== Hex-A (Phosphotransferase), Drosophila melanogaster ==

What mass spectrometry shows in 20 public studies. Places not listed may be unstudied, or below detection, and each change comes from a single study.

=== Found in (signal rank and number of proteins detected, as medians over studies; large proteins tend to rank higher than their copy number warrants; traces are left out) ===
  S2R+ cells; #400 of 4200 (1 study)
  head; #610 of 5300 (3 studies, 480 to 740)
  whole body; #550 of 3100 (3 studies, 420 to 690)
  S2 cells; #480 of 1400 (1 study)
  S2 cells (Drosophila melanogaster with Cricket paralysis virus); #510 of 1400 (1 study)
  larva; #1200 of 5100 (2 studies, 870 to 1400)
  prepupa; #1500 of 6900 (1 study)
  testis; #1400 of 5700 (1 study)
  midgut; #800 of 1400 (3 studies, 470 to 880)
  female reproductive tract; #940 of 1700 (1 study)
  flight muscle; #1500 of 2200 (1 study)

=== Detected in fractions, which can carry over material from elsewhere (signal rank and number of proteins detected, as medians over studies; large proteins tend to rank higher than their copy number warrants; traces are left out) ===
  brain, mitochondria; #460 of 2000 (1 study)

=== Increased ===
  P. entomophila infection (6 h) vs uninfected [dissected guts of adult male Drosophila melanogaster]: 2.5x (n=5)
  P. entomophila infection (16 h) vs uninfected [dissected guts of adult male Drosophila melanogaster]: 2.6x (n=5)
  P. entomophila infection (16 h) vs uninfected [dissected guts of adult female Drosophila melanogaster]: 1.6x (n=5)

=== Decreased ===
  salm knockdown vs wild type [indirect flight muscles of adult Drosophila melanogaster]: 2.9x (n=2)
  Cricket paralysis virus infection (6 h) vs mock infection [Drosophila S2 cells]: 2.6x (n=3)

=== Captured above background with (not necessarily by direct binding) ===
  cytosolic V5-TurboID vs lacZ without TurboID [NeutrAvidin pull-downs of biotinylated proteins from fat body of Drosophila melanogaster larvae 6 h after wing imaginal disc ablation]: 15x (n=3)
  cytosolic V5-TurboID vs lacZ without TurboID [NeutrAvidin pull-downs of biotinylated proteins from fat body of Drosophila melanogaster larvae 0 h after wing imaginal disc ablation]: 45x (n=3)
  Golgi Mgat2-TurboID vs lacZ without TurboID [NeutrAvidin pull-downs of biotinylated proteins from fat body of non-ablated Drosophila melanogaster larvae, sampled at the 0 h time point]: 3.3x (n=3)
  cytosolic V5-TurboID vs lacZ without TurboID [NeutrAvidin pull-downs of biotinylated proteins from fat body of non-ablated Drosophila melanogaster larvae, sampled at the 0 h time point]: 220x (n=3)
  Golgi Mgat2-TurboID vs lacZ without TurboID [NeutrAvidin pull-downs of biotinylated proteins from fat body of non-ablated Drosophila melanogaster larvae, sampled at the 6 h time point]: quantified only in Golgi Mgat2-TurboID (n=3)
  anti-BRP immunoprecipitation vs IgG control [immunoprecipitates from synaptosome preparations of adult Drosophila melanogaster heads]: 8.1x (n=4)

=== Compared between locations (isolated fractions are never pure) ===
  jump muscle vs flight muscle [Drosophila melanogaster]: 7.6x lower (n=2)